## Nudcd3, NudC domain containing 3 in Cricetulus griseus [G3HMA9]

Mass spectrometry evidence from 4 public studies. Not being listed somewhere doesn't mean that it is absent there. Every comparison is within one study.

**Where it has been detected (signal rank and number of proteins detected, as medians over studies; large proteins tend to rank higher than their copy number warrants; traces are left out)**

  CHO cells: #730 of 1100 (1 study)
  CHO-K1 cells: #1700 of 4400 (3 studies, 1300 to 2000)
  CHO-K1GS cells: #2900 of 4700 (1 study)